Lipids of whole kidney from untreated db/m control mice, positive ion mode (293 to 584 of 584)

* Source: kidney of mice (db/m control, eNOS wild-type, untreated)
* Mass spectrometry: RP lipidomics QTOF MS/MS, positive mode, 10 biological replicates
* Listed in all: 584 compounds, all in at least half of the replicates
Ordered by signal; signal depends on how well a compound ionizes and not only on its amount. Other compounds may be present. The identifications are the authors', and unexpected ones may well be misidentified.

293. MG 15:1
294. PC 38:9
295. TG 53:1
296. PE P-34:0
297. TG 60:8
298. PC 37:0
299. PC 39:2
300. TG 58:1
301. PC 25:1
302. PS 32:0
303. PC 23:0
304. PC 32:5
305. TG 53:5
306. PE 34:4
307. PC 29:1
308. DG 38:2
309. TG 46:3
310. PE 33:0
311. DG 34:3
312. PC 39:5
313. PC 39:7
314. DG 39:0
315. TG 42:0
316. TG 56:0
317. PC 44:10
318. DG 40:5
319. PC 25:6
320. TG 60:7
321. LPC 17:1
322. PE 38:1
323. TG 51:4
324. CE 22:6
325. TG 62:6
326. PC 44:1
327. PC 37:1
328. DG 36:5
329. LPC 24:1
330. PE 33:2
331. TG 49:3
332. DG 42:10
333. TG 66:18
334. PC 40:1
335. TG 55:6
336. PE 32:2
337. TG 60:6
338. LPE 20:3
339. LPC 14:0
340. MG 18:2
341. LPC 23:0
342. PC 20:1
343. TG 55:2
344. TG 44:2
345. PE 30:1
346. TG 56:10
347. PE P-32:1
348. TG 60:2
349. TG 55:1
350. DG 32:2
351. TG 60:3
352. TG 58:4
353. PE P-38:2
354. PC 29:4
355. PC P-40:5
356. CE 18:2
357. LPC 26:0
358. PC 41:0
359. LPE 16:1
360. PC 44:7
361. TG 55:4
362. LPE 19:0
363. PC P-30:0
364. PC 46:4
365. LPC 22:1
366. PC 39:1
367. PC 44:11
368. PC 17:0
369. PC 32:4
370. PC 44:8
371. LPC 18:3
372. DG 40:1
373. LPC 22:5
374. LPE 20:1
375. PC 36:0
376. PC 44:3
377. TG 62:10
378. PE P-38:1
379. TG 55:7
380. MG 18:1
381. DG 36:6
382. TG 66:17
383. TG 60:4
384. TG 55:5
385. DG 38:7
386. SM 39:4
387. MG 16:0
388. PC P-38:5
389. PC 38:2
390. PE 40:1
391. LPE 20:0
392. MG 18:0
393. PE 35:4
394. PC 36:7
395. PS 40:4
396. DG 36:0
397. DG 38:1
398. PS 38:6
399. PC 31:3
400. SM 42:0
401. PC 32:1
402. TG 60:1
403. SM 37:2;O2
404. PC 44:6
405. PC 36:3
406. TG 60:5
407. PC 48:6
408. CerP 36:2
409. SM 40:4;O2
410. TG 64:7
411. TG 54:9
412. PE P-34:3
413. PC 30:6
414. TG 62:5
415. TG 58:0
416. CE 20:4
417. TG 40:1
418. TG 62:7
419. PC 29:3
420. TG 64:16
421. PC 41:1
422. PE P-42:4
423. PC 41:5
424. PE 35:3
425. MG 22:5
426. PC 19:0
427. TG 64:13
428. PE 19:2
429. PE P-33:1
430. PC 44:9
431. DG 31:0
432. LPC 21:0
433. TG 64:12
434. PC 41:2
435. PC 29:6
436. DG 42:2
437. TG 42:2
438. LPC 19:1
439. PC 21:1
440. PC 19:2
441. LPC 22:4
442. TG 62:9
443. TG 57:6
444. PC 39:0
445. PE 40:2
446. PE 44:3
447. TG 57:2
448. PC 34:6
449. PC 29:2
450. DG 42:1
451. PC P-20:0
452. DG 42:9
453. TG 49:4
454. PC 46:5
455. SM 31:1
456. MG 20:3
457. TG 57:1
458. DG 40:0
459. TG 57:8
460. DG 26:1
461. TG 64:8
462. PC P-38:4
463. LPC 26:1
464. PC 33:4
465. TG 57:7
466. DG 40:4
467. TG 55:0
468. PC 27:0
469. MG 18:3
470. PC 36:8
471. DG 46:6
472. PC 25:3
473. TG 62:8
474. TG 62:4
475. PC 43:1
476. PE 46:6
477. DG 40:2
478. PC 30:3
479. DG 42:8
480. PC 46:8
481. PC 46:7
482. LPC 17:0
483. DG 38:0
484. TG 42:1
485. PE P-36:3
486. TG 57:3
487. MG 18:4
488. SM 30:1
489. TG 62:3
490. PE 23:4
491. DG 44:2
492. PE 44:4
493. DG 42:7
494. PC 21:2
495. PC 27:2
496. TG 64:11
497. DG 30:1
498. TG 62:15
499. DG 42:6
500. DG 35:0
501. CerP 44:2
502. PC 41:3
503. SM 45:1
504. PC 22:5
505. PC 28:2
506. PC 31:5
507. PC 41:6
508. PC 45:4
509. PE 46:7
510. TG 57:5
511. SM 33:0
512. TG 62:2
513. TG 61:12
514. PE 20:4
515. DG 34:4
516. DG 42:3
517. PC 23:5
518. TG 40:0
519. SM 38:0
520. PC 44:0
521. TG 57:0
522. LPC 22:2
523. TG 57:4
524. TG 64:5
525. DG 40:9
526. TG 59:2
527. TG 61:11
528. DG 37:1
529. PC P-24:0
530. TG 55:8
531. DG 37:6
532. PC 24:1
533. CE 22:5
534. PC 20:2
535. TG 59:3
536. TG 64:9
537. DG 39:4
538. CE 20:5
539. LPE 18:3
540. PC 46:2
541. DG 35:2
542. PC 28:5
543. DG 33:1
544. PC 21:3
545. DG 44:7
546. DG 42:4
547. TG 60:0
548. CE 18:1
549. TG 62:1
550. TG 64:17
551. PC 31:6
552. TG 60:14
553. TG 57:9
554. DG 28:0
555. PC P-38:1
556. TG 55:9
557. DG 35:1
558. MG 22:4
559. SM 38:4
560. DG 44:6
561. TG 61:2
562. DG 39:7 — detected in 9 of 10
563. CE 20:3
564. DG 31:1
565. DG 35:3
566. PC P-44:4
567. TG 61:6 — detected in 9 of 10
568. DG 30:6
569. SM with a 19:0 acyl chain
570. DG 28:2
571. LPE 22:1
572. DG 26:2
573. CE 16:1 — detected in 8 of 10
574. TG 64:1
575. PC 36:2
576. DG 34:5
577. TG 61:3
578. CE 16:0
579. CE 18:3
580. SM 29:1
581. DG 30:3 — detected in 7 of 10
582. CE 18:0 — detected in 6 of 10
583. DG 28:1 — detected in 5 of 10
584. DG 33:4 — detected in 8 of 10